Arpc5, Actin-related protein 2/3 complex subunit 5, Drosophila melanogaster

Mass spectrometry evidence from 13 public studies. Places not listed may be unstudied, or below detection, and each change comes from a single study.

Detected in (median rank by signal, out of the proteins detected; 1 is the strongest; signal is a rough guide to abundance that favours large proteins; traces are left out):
  prepupa	#1200 of 6900 (1 study)
  S2R+ cells	#1100 of 4200 (1 study)
  larva	#1500 of 5100 (2 studies, 1100 to 1900)
  S2 cells	#890 of 1400 (1 study)
  S2 cells (Drosophila melanogaster with Cricket paralysis virus)	#900 of 1400 (1 study)
  testis	#2100 of 5700 (1 study)
  midgut	#1400 of 2400 (1 study)
  head	#2100 of 5300 (3 studies, 1700 to 3600)
  whole body	#2100 of 4900 (2 studies, 1600 to 2600)

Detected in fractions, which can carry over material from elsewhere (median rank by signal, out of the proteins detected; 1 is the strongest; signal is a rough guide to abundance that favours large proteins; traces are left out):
  L2-4 cells, cytoplasm	#810 of 3300 (1 study)
  L2-4 cells, membranes	#1100 of 3900 (1 study)

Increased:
  salm knockdown vs wild type [indirect flight muscles of adult Drosophila melanogaster]: 1.7-fold (n=2)

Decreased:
  Fl(2)d knockdown vs lacZ control knockdown [Drosophila S2R+ cells]: 1.7-fold (n=4)

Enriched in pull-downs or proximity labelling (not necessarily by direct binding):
  Myc::Ecd wild-type pull-down vs mock [anti-Myc immunoprecipitates from Drosophila melanogaster S2 cells]: 2.6-fold (n=4)
  Myc::Ecd del34 pull-down vs mock [anti-Myc immunoprecipitates from Drosophila melanogaster S2 cells]: 3.1-fold (n=4)